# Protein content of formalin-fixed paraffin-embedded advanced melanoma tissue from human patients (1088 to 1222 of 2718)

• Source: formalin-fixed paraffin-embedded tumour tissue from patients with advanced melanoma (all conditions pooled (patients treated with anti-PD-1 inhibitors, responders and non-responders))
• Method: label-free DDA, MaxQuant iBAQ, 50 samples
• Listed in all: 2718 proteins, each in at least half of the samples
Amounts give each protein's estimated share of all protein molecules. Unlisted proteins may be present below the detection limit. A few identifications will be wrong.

{"Rank": 1088, "Gene": "MAT2B", "Protein id": "Q9NZL9", "Name": "Methionine adenosyltransferase 2 subunit beta", "Abundance (ppm)": 47, "Found in": "47/50"}
{"Rank": 1089, "Gene": "NDUFA13", "Protein id": "Q9P0J0", "Name": "NADH dehydrogenase [ubiquinone] 1 alpha subcomplex subunit 13", "Abundance (ppm)": 47, "Found in": "44/50"}
{"Rank": 1090, "Gene": "ADPRS", "Protein id": "Q9NX46", "Name": "ADP-ribosylhydrolase ARH3", "Abundance (ppm)": 47, "Found in": "46/50"}
{"Rank": 1091, "Gene": "EIF3F", "Protein id": "O00303", "Name": "Eukaryotic translation initiation factor 3 subunit F", "Abundance (ppm)": 47, "Found in": "46/50"}
{"Rank": 1092, "Gene": "CYRIB", "Protein id": "Q9NUQ9", "Name": "CYFIP-related Rac1 interactor B", "Abundance (ppm)": 47, "Found in": "46/50"}
{"Rank": 1093, "Gene": "BCAS2", "Protein id": "O75934", "Name": "Pre-mRNA-splicing factor SPF27", "Abundance (ppm)": 47, "Found in": "41/50"}
{"Rank": 1094, "Gene": "PLOD3", "Protein id": "O60568", "Name": "Multifunctional procollagen lysine hydroxylase and glycosyltransferase LH3", "Abundance (ppm)": 46, "Found in": "45/50"}
{"Rank": 1095, "Gene": "DARS1", "Protein id": "P14868", "Name": "Aspartate--tRNA ligase, cytoplasmic", "Abundance (ppm)": 46, "Found in": "49/50"}
{"Rank": 1096, "Gene": "PTTG1IP", "Protein id": "P53801", "Name": "Pituitary tumor-transforming gene 1 protein-interacting protein", "Abundance (ppm)": 46, "Found in": "36/50"}
{"Rank": 1097, "Gene": "TIAL1", "Protein id": "Q01085", "Name": "Nucleolysin TIAR", "Abundance (ppm)": 46, "Found in": "43/50"}
{"Rank": 1098, "Gene": "MPO", "Protein id": "P05164", "Name": "Myeloperoxidase", "Abundance (ppm)": 46, "Found in": "38/50"}
{"Rank": 1099, "Gene": "RBM4", "Protein id": "Q9BWF3", "Name": "RNA-binding protein 4", "Abundance (ppm)": 46, "Found in": "39/50"}
{"Rank": 1100, "Gene": "MAT2A", "Protein id": "P31153", "Name": "S-adenosylmethionine synthase isoform type-2", "Abundance (ppm)": 46, "Found in": "44/50"}
{"Rank": 1101, "Gene": "UBXN1", "Protein id": "Q04323", "Name": "UBX domain-containing protein 1", "Abundance (ppm)": 46, "Found in": "43/50"}
{"Rank": 1102, "Gene": "NRAS/HRAS", "Protein id": "P01111", "Name": "GTPase NRas", "Abundance (ppm)": 46, "Found in": "43/50"}
{"Rank": 1103, "Gene": "ANXA7", "Protein id": "P20073", "Name": "Annexin A7", "Abundance (ppm)": 46, "Found in": "50/50"}
{"Rank": 1104, "Gene": "ACOT7", "Protein id": "O00154", "Name": "Cytosolic acyl coenzyme A thioester hydrolase", "Abundance (ppm)": 46, "Found in": "42/50"}
{"Rank": 1105, "Gene": "UBE2M", "Protein id": "P61081", "Name": "NEDD8-conjugating enzyme Ubc12", "Abundance (ppm)": 46, "Found in": "38/50"}
{"Rank": 1106, "Gene": "RPL26L1", "Protein id": "Q9UNX3", "Name": "Ribosomal protein uL24-like", "Abundance (ppm)": 46, "Found in": "44/50"}
{"Rank": 1107, "Gene": "FABP3", "Protein id": "P05413", "Name": "Fatty acid-binding protein, heart", "Abundance (ppm)": 46, "Found in": "37/50"}
{"Rank": 1108, "Gene": "SNX1", "Protein id": "Q13596", "Name": "Sorting nexin-1", "Abundance (ppm)": 46, "Found in": "43/50"}
{"Rank": 1109, "Gene": "KRT9", "Protein id": "P35527", "Name": "Keratin, type I cytoskeletal 9", "Abundance (ppm)": 46, "Found in": "42/50"}
{"Rank": 1110, "Gene": "HEXB", "Protein id": "P07686", "Name": "Beta-hexosaminidase subunit beta", "Abundance (ppm)": 46, "Found in": "45/50"}
{"Rank": 1111, "Gene": "DAP", "Protein id": "P51397", "Name": "Death-associated protein 1", "Abundance (ppm)": 45, "Found in": "42/50"}
{"Rank": 1112, "Gene": "HCFC1", "Protein id": "P51610", "Name": "Host cell factor 1", "Abundance (ppm)": 45, "Found in": "47/50"}
{"Rank": 1113, "Gene": "EIF3D", "Protein id": "O15371", "Name": "Eukaryotic translation initiation factor 3 subunit D", "Abundance (ppm)": 45, "Found in": "48/50"}
{"Rank": 1114, "Gene": "CCT7", "Protein id": "Q99832", "Name": "T-complex protein 1 subunit eta", "Abundance (ppm)": 45, "Found in": "48/50"}
{"Rank": 1115, "Gene": "EHD4", "Protein id": "Q9H223", "Name": "EH domain-containing protein 4", "Abundance (ppm)": 45, "Found in": "46/50"}
{"Rank": 1116, "Gene": "ETFA", "Protein id": "P13804", "Name": "Electron transfer flavoprotein subunit alpha, mitochondrial", "Abundance (ppm)": 45, "Found in": "47/50"}
{"Rank": 1117, "Gene": "EMC7", "Protein id": "Q9NPA0", "Name": "Endoplasmic reticulum membrane protein complex subunit 7", "Abundance (ppm)": 45, "Found in": "44/50"}
{"Rank": 1118, "Gene": "PDHA1", "Protein id": "P08559", "Name": "Pyruvate dehydrogenase E1 component subunit alpha, somatic form, mitochondrial", "Abundance (ppm)": 45, "Found in": "46/50"}
{"Rank": 1119, "Gene": "ANXA3", "Protein id": "P12429", "Name": "Annexin A3", "Abundance (ppm)": 45, "Found in": "43/50"}
{"Rank": 1120, "Gene": "FKBP9", "Protein id": "O95302", "Name": "Peptidyl-prolyl cis-trans isomerase FKBP9", "Abundance (ppm)": 45, "Found in": "47/50"}
{"Rank": 1121, "Gene": "SEC31A", "Protein id": "O94979", "Name": "Protein transport protein Sec31A", "Abundance (ppm)": 45, "Found in": "50/50"}
{"Rank": 1122, "Gene": "SGCD", "Protein id": "Q92629", "Name": "Delta-sarcoglycan", "Abundance (ppm)": 44, "Found in": "46/50"}
{"Rank": 1123, "Gene": "OGDH", "Protein id": "Q02218", "Name": "2-oxoglutarate dehydrogenase complex component E1", "Abundance (ppm)": 44, "Found in": "49/50"}
{"Rank": 1124, "Gene": "GIMAP4", "Protein id": "Q9NUV9", "Name": "GTPase IMAP family member 4", "Abundance (ppm)": 44, "Found in": "41/50"}
{"Rank": 1125, "Gene": "FBLN1", "Protein id": "P23142", "Name": "Fibulin-1", "Abundance (ppm)": 44, "Found in": "44/50"}
{"Rank": 1126, "Gene": "TPR", "Protein id": "P12270", "Name": "Nucleoprotein TPR", "Abundance (ppm)": 44, "Found in": "49/50"}
{"Rank": 1127, "Gene": "PABPC4", "Protein id": "Q13310", "Name": "Polyadenylate-binding protein 4", "Abundance (ppm)": 44, "Found in": "44/50"}
{"Rank": 1128, "Gene": "S100A11", "Protein id": "P31949", "Name": "Protein S100-A11", "Abundance (ppm)": 44, "Found in": "34/50"}
{"Rank": 1129, "Gene": "NUP62", "Protein id": "P37198", "Name": "Nuclear pore glycoprotein p62", "Abundance (ppm)": 44, "Found in": "36/50"}
{"Rank": 1130, "Gene": "CWC15", "Protein id": "Q9P013", "Name": "Spliceosome-associated protein CWC15 homolog", "Abundance (ppm)": 44, "Found in": "33/50"}
{"Rank": 1131, "Gene": "DYNC1LI1", "Protein id": "Q9Y6G9", "Name": "Cytoplasmic dynein 1 light intermediate chain 1", "Abundance (ppm)": 44, "Found in": "43/50"}
{"Rank": 1132, "Gene": "EML4", "Protein id": "Q9HC35", "Name": "Echinoderm microtubule-associated protein-like 4", "Abundance (ppm)": 44, "Found in": "44/50"}
{"Rank": 1133, "Gene": "EIF3K", "Protein id": "Q9UBQ5", "Name": "Eukaryotic translation initiation factor 3 subunit K", "Abundance (ppm)": 44, "Found in": "38/50"}
{"Rank": 1134, "Gene": "PSMD3", "Protein id": "O43242", "Name": "26S proteasome non-ATPase regulatory subunit 3", "Abundance (ppm)": 44, "Found in": "48/50"}
{"Rank": 1135, "Gene": "TP53RK", "Protein id": "Q96S44", "Name": "EKC/KEOPS complex subunit TP53RK", "Abundance (ppm)": 43, "Found in": "45/50"}
{"Rank": 1136, "Gene": "HSP90AB2P", "Protein id": "Q58FF8", "Name": "Putative heat shock protein HSP 90-beta 2", "Abundance (ppm)": 43, "Found in": "46/50"}
{"Rank": 1137, "Gene": "LUC7L2", "Protein id": "Q9Y383", "Name": "Putative RNA-binding protein Luc7-like 2", "Abundance (ppm)": 43, "Found in": "42/50"}
{"Rank": 1138, "Gene": "IDH2", "Protein id": "P48735", "Name": "Isocitrate dehydrogenase [NADP], mitochondrial", "Abundance (ppm)": 43, "Found in": "44/50"}
{"Rank": 1139, "Gene": "PPP1R12A", "Protein id": "O14974", "Name": "Protein phosphatase 1 regulatory subunit 12A", "Abundance (ppm)": 43, "Found in": "48/50"}
{"Rank": 1140, "Gene": "CIAO2B", "Protein id": "Q9Y3D0", "Name": "Cytosolic iron-sulfur assembly component 2B", "Abundance (ppm)": 43, "Found in": "35/50"}
{"Rank": 1141, "Gene": "PFKL", "Protein id": "P17858", "Name": "ATP-dependent 6-phosphofructokinase, liver type", "Abundance (ppm)": 43, "Found in": "47/50"}
{"Rank": 1142, "Gene": "EXOSC3", "Protein id": "Q9NQT5", "Name": "Exosome complex component RRP40", "Abundance (ppm)": 43, "Found in": "39/50"}
{"Rank": 1143, "Gene": "F13A1", "Protein id": "P00488", "Name": "Coagulation factor XIII A chain", "Abundance (ppm)": 43, "Found in": "50/50"}
{"Rank": 1144, "Gene": "TRMT112", "Protein id": "Q9UI30", "Name": "Multifunctional methyltransferase subunit TRM112-like protein", "Abundance (ppm)": 43, "Found in": "41/50"}
{"Rank": 1145, "Gene": "SRPK2", "Protein id": "P78362", "Name": "SRSF protein kinase 2", "Abundance (ppm)": 42, "Found in": "43/50"}
{"Rank": 1146, "Gene": "POTEE/POTEI/POTEJ", "Protein id": "Q6S8J3", "Name": "POTE ankyrin domain family member E", "Abundance (ppm)": 42, "Found in": "37/50"}
{"Rank": 1147, "Gene": "USP14", "Protein id": "P54578", "Name": "Ubiquitin carboxyl-terminal hydrolase 14", "Abundance (ppm)": 42, "Found in": "50/50"}
{"Rank": 1148, "Gene": "PDLIM4", "Protein id": "P50479", "Name": "PDZ and LIM domain protein 4", "Abundance (ppm)": 42, "Found in": "40/50"}
{"Rank": 1149, "Gene": "DPP7", "Protein id": "Q9UHL4", "Name": "Dipeptidyl peptidase 2", "Abundance (ppm)": 42, "Found in": "44/50"}
{"Rank": 1150, "Gene": "SF3A2", "Protein id": "Q15428", "Name": "Splicing factor 3A subunit 2", "Abundance (ppm)": 42, "Found in": "39/50"}
{"Rank": 1151, "Gene": "FKBP10", "Protein id": "Q96AY3", "Name": "Peptidyl-prolyl cis-trans isomerase FKBP10", "Abundance (ppm)": 42, "Found in": "40/50"}
{"Rank": 1152, "Gene": "PSMC4", "Protein id": "P43686", "Name": "26S proteasome regulatory subunit 6B", "Abundance (ppm)": 42, "Found in": "49/50"}
{"Rank": 1153, "Gene": "FN3KRP", "Protein id": "Q9HA64", "Name": "Ketosamine-3-kinase", "Abundance (ppm)": 42, "Found in": "41/50"}
{"Rank": 1154, "Gene": "ACP1", "Protein id": "P24666", "Name": "Low molecular weight phosphotyrosine protein phosphatase", "Abundance (ppm)": 42, "Found in": "36/50"}
{"Rank": 1155, "Gene": "PCBP2/PCBP3", "Protein id": "Q15366", "Name": "Poly(rC)-binding protein 2", "Abundance (ppm)": 42, "Found in": "34/50"}
{"Rank": 1156, "Gene": "NMT1", "Protein id": "P30419", "Name": "Glycylpeptide N-tetradecanoyltransferase 1", "Abundance (ppm)": 41, "Found in": "45/50"}
{"Rank": 1157, "Gene": "TAF15", "Protein id": "Q92804", "Name": "TATA-binding protein-associated factor 2N", "Abundance (ppm)": 41, "Found in": "46/50"}
{"Rank": 1158, "Gene": "PGM2", "Protein id": "Q96G03", "Name": "Phosphopentomutase", "Abundance (ppm)": 41, "Found in": "44/50"}
{"Rank": 1159, "Gene": "SLC2A1", "Protein id": "P11166", "Name": "Solute carrier family 2, facilitated glucose transporter member 1", "Abundance (ppm)": 41, "Found in": "40/50"}
{"Rank": 1160, "Gene": "HDDC3", "Protein id": "Q8N4P3", "Name": "Guanosine-3',5'-bis(diphosphate) 3'-pyrophosphohydrolase MESH1", "Abundance (ppm)": 41, "Found in": "34/50"}
{"Rank": 1161, "Gene": "ELANE", "Protein id": "P08246", "Name": "Neutrophil elastase", "Abundance (ppm)": 41, "Found in": "31/50"}
{"Rank": 1162, "Gene": "EXOSC4", "Protein id": "Q9NPD3", "Name": "Exosome complex component RRP41", "Abundance (ppm)": 41, "Found in": "41/50"}
{"Rank": 1163, "Gene": "RNPEP", "Protein id": "Q9H4A4", "Name": "Aminopeptidase B", "Abundance (ppm)": 41, "Found in": "49/50"}
{"Rank": 1164, "Gene": "CAPRIN1", "Protein id": "Q14444", "Name": "Caprin-1", "Abundance (ppm)": 41, "Found in": "38/50"}
{"Rank": 1165, "Gene": "BLVRA", "Protein id": "P53004", "Name": "Biliverdin reductase A", "Abundance (ppm)": 41, "Found in": "49/50"}
{"Rank": 1166, "Gene": "KRT8", "Protein id": "P05787", "Name": "Keratin, type II cytoskeletal 8", "Abundance (ppm)": 41, "Found in": "39/50"}
{"Rank": 1167, "Gene": "NECAP2", "Protein id": "Q9NVZ3", "Name": "Adaptin ear-binding coat-associated protein 2", "Abundance (ppm)": 41, "Found in": "42/50"}
{"Rank": 1168, "Gene": "AAMDC", "Protein id": "Q9H7C9", "Name": "Mth938 domain-containing protein", "Abundance (ppm)": 41, "Found in": "41/50"}
{"Rank": 1169, "Gene": "RBM39", "Protein id": "Q14498", "Name": "RNA-binding protein 39", "Abundance (ppm)": 41, "Found in": "47/50"}
{"Rank": 1170, "Gene": "PAGE5", "Protein id": "Q96GU1", "Name": "P antigen family member 5", "Abundance (ppm)": 41, "Found in": "25/50"}
{"Rank": 1171, "Gene": "CDC26", "Protein id": "Q8NHZ8", "Name": "Anaphase-promoting complex subunit CDC26", "Abundance (ppm)": 41, "Found in": "38/50"}
{"Rank": 1172, "Gene": "LSM6", "Protein id": "P62312", "Name": "U6 snRNA-associated Sm-like protein LSm6", "Abundance (ppm)": 40, "Found in": "31/50"}
{"Rank": 1173, "Gene": "NASP", "Protein id": "P49321", "Name": "Nuclear autoantigenic sperm protein", "Abundance (ppm)": 40, "Found in": "46/50"}
{"Rank": 1174, "Gene": "NTPCR", "Protein id": "Q9BSD7", "Name": "Cancer-related nucleoside-triphosphatase", "Abundance (ppm)": 40, "Found in": "39/50"}
{"Rank": 1175, "Gene": "MAGED2", "Protein id": "Q9UNF1", "Name": "Melanoma-associated antigen D2", "Abundance (ppm)": 40, "Found in": "43/50"}
{"Rank": 1176, "Gene": "ECI1", "Protein id": "P42126", "Name": "Enoyl-CoA delta isomerase 1, mitochondrial", "Abundance (ppm)": 40, "Found in": "46/50"}
{"Rank": 1177, "Gene": "ACAT2", "Protein id": "Q9BWD1", "Name": "Acetyl-CoA acetyltransferase, cytosolic", "Abundance (ppm)": 40, "Found in": "41/50"}
{"Rank": 1178, "Gene": "BACC1", "Protein id": "Q8IXM2", "Name": "BPTF-associated chromatin complex component 1", "Abundance (ppm)": 40, "Found in": "39/50"}
{"Rank": 1179, "Gene": "TNKS1BP1", "Protein id": "Q9C0C2", "Name": "182 kDa tankyrase-1-binding protein", "Abundance (ppm)": 40, "Found in": "50/50"}
{"Rank": 1180, "Gene": "CCT4", "Protein id": "P50991", "Name": "T-complex protein 1 subunit delta", "Abundance (ppm)": 40, "Found in": "46/50"}
{"Rank": 1181, "Gene": "ENAH", "Protein id": "Q8N8S7", "Name": "Protein enabled homolog", "Abundance (ppm)": 40, "Found in": "43/50"}
{"Rank": 1182, "Gene": "PALM2AKAP2", "Protein id": "Q9Y2D5", "Name": "PALM2-AKAP2 fusion protein", "Abundance (ppm)": 40, "Found in": "48/50"}
{"Rank": 1183, "Gene": "UFD1", "Protein id": "Q92890", "Name": "Ubiquitin recognition factor in ER-associated degradation protein 1", "Abundance (ppm)": 40, "Found in": "41/50"}
{"Rank": 1184, "Gene": "FKBP11", "Protein id": "Q9NYL4", "Name": "Peptidyl-prolyl cis-trans isomerase FKBP11", "Abundance (ppm)": 39, "Found in": "33/50"}
{"Rank": 1185, "Gene": "DFFA", "Protein id": "O00273", "Name": "DNA fragmentation factor subunit alpha", "Abundance (ppm)": 39, "Found in": "48/50"}
{"Rank": 1186, "Gene": "SUSD2", "Protein id": "Q9UGT4", "Name": "Sushi domain-containing protein 2", "Abundance (ppm)": 39, "Found in": "43/50"}
{"Rank": 1187, "Gene": "TARDBP", "Protein id": "Q13148", "Name": "TAR DNA-binding protein 43", "Abundance (ppm)": 39, "Found in": "37/50"}
{"Rank": 1188, "Gene": "C9", "Protein id": "P02748", "Name": "Complement component C9", "Abundance (ppm)": 39, "Found in": "45/50"}
{"Rank": 1189, "Gene": "NIPSNAP2", "Protein id": "O75323", "Name": "Protein NipSnap homolog 2", "Abundance (ppm)": 39, "Found in": "37/50"}
{"Rank": 1190, "Gene": "AK4", "Protein id": "P27144", "Name": "Adenylate kinase 4, mitochondrial", "Abundance (ppm)": 39, "Found in": "40/50"}
{"Rank": 1191, "Gene": "USP5", "Protein id": "P45974", "Name": "Ubiquitin carboxyl-terminal hydrolase 5", "Abundance (ppm)": 39, "Found in": "47/50"}
{"Rank": 1192, "Gene": "AGXT", "Protein id": "P21549", "Name": "Alanine--glyoxylate aminotransferase", "Abundance (ppm)": 39, "Found in": "41/50"}
{"Rank": 1193, "Gene": "CDK2", "Protein id": "P24941", "Name": "Cyclin-dependent kinase 2", "Abundance (ppm)": 39, "Found in": "43/50"}
{"Rank": 1194, "Gene": "XRCC5", "Protein id": "P13010", "Name": "X-ray repair cross-complementing protein 5", "Abundance (ppm)": 39, "Found in": "48/50"}
{"Rank": 1195, "Gene": "USO1", "Protein id": "O60763", "Name": "General vesicular transport factor p115", "Abundance (ppm)": 38, "Found in": "45/50"}
{"Rank": 1196, "Gene": "AP3S1", "Protein id": "Q92572", "Name": "AP-3 complex subunit sigma-1", "Abundance (ppm)": 38, "Found in": "36/50"}
{"Rank": 1197, "Gene": "RALB", "Protein id": "P11234", "Name": "Ras-related protein Ral-B", "Abundance (ppm)": 38, "Found in": "39/50"}
{"Rank": 1198, "Gene": "TSC22D4", "Protein id": "Q9Y3Q8", "Name": "TSC22 domain family protein 4", "Abundance (ppm)": 38, "Found in": "48/50"}
{"Rank": 1199, "Gene": "TTLL12", "Protein id": "Q14166", "Name": "Tubulin--tyrosine ligase-like protein 12", "Abundance (ppm)": 38, "Found in": "48/50"}
{"Rank": 1200, "Gene": "HSPA4", "Protein id": "P34932", "Name": "Heat shock 70 kDa protein 4", "Abundance (ppm)": 38, "Found in": "44/50"}
{"Rank": 1201, "Gene": "GC", "Protein id": "P02774", "Name": "Vitamin D-binding protein", "Abundance (ppm)": 38, "Found in": "47/50"}
{"Rank": 1202, "Gene": "SFXN1", "Protein id": "Q9H9B4", "Name": "Sideroflexin-1", "Abundance (ppm)": 38, "Found in": "40/50"}
{"Rank": 1203, "Gene": "ITGB3", "Protein id": "P05106", "Name": "Integrin beta-3", "Abundance (ppm)": 38, "Found in": "40/50"}
{"Rank": 1204, "Gene": "CBFB", "Protein id": "Q13951", "Name": "Core-binding factor subunit beta", "Abundance (ppm)": 38, "Found in": "39/50"}
{"Rank": 1205, "Gene": "NDUFS6", "Protein id": "O75380", "Name": "NADH dehydrogenase [ubiquinone] iron-sulfur protein 6, mitochondrial", "Abundance (ppm)": 38, "Found in": "41/50"}
{"Rank": 1206, "Gene": "SH3GL1", "Protein id": "Q99961", "Name": "Endophilin-A2", "Abundance (ppm)": 38, "Found in": "40/50"}
{"Rank": 1207, "Gene": "U2AF2", "Protein id": "P26368", "Name": "Splicing factor U2AF 65 kDa subunit", "Abundance (ppm)": 38, "Found in": "39/50"}
{"Rank": 1208, "Gene": "CHMP5", "Protein id": "Q9NZZ3", "Name": "Charged multivesicular body protein 5", "Abundance (ppm)": 38, "Found in": "34/50"}
{"Rank": 1209, "Gene": "ADD3", "Protein id": "Q9UEY8", "Name": "Gamma-adducin", "Abundance (ppm)": 38, "Found in": "44/50"}
{"Rank": 1210, "Gene": "NUDCD2", "Protein id": "Q8WVJ2", "Name": "NudC domain-containing protein 2", "Abundance (ppm)": 37, "Found in": "37/50"}
{"Rank": 1211, "Gene": "WBP11", "Protein id": "Q9Y2W2", "Name": "WW domain-binding protein 11", "Abundance (ppm)": 37, "Found in": "41/50"}
{"Rank": 1212, "Gene": "COA3", "Protein id": "Q9Y2R0", "Name": "Cytochrome c oxidase assembly factor 3 homolog, mitochondrial", "Abundance (ppm)": 37, "Found in": "36/50"}
{"Rank": 1213, "Gene": "TACSTD2", "Protein id": "P09758", "Name": "Tumor-associated calcium signal transducer 2", "Abundance (ppm)": 37, "Found in": "31/50"}
{"Rank": 1214, "Gene": "SMARCE1", "Protein id": "Q969G3", "Name": "SWI/SNF-related matrix-associated actin-dependent regulator of chromatin subfamily E member 1", "Abundance (ppm)": 37, "Found in": "46/50"}
{"Rank": 1215, "Gene": "MYL1", "Protein id": "P05976", "Name": "Myosin light chain 1/3, skeletal muscle isoform", "Abundance (ppm)": 37, "Found in": "44/50"}
{"Rank": 1216, "Gene": "UGGT1", "Protein id": "Q9NYU2", "Name": "UDP-glucose:glycoprotein glucosyltransferase 1", "Abundance (ppm)": 37, "Found in": "48/50"}
{"Rank": 1217, "Gene": "RPRD1B", "Protein id": "Q9NQG5", "Name": "Regulation of nuclear pre-mRNA domain-containing protein 1B", "Abundance (ppm)": 37, "Found in": "40/50"}
{"Rank": 1218, "Gene": "LARP1", "Protein id": "Q6PKG0", "Name": "La-related protein 1", "Abundance (ppm)": 37, "Found in": "48/50"}
{"Rank": 1219, "Gene": "CLINT1", "Protein id": "Q14677", "Name": "Clathrin interactor 1", "Abundance (ppm)": 37, "Found in": "46/50"}
{"Rank": 1220, "Gene": "SNRNP40", "Protein id": "Q96DI7", "Name": "U5 small nuclear ribonucleoprotein 40 kDa protein", "Abundance (ppm)": 37, "Found in": "41/50"}
{"Rank": 1221, "Gene": "COL4A2", "Protein id": "P08572", "Name": "Collagen alpha-2(IV) chain", "Abundance (ppm)": 37, "Found in": "48/50"}
{"Rank": 1222, "Gene": "DPP3", "Protein id": "Q9NY33", "Name": "Dipeptidyl peptidase 3", "Abundance (ppm)": 37, "Found in": "43/50"}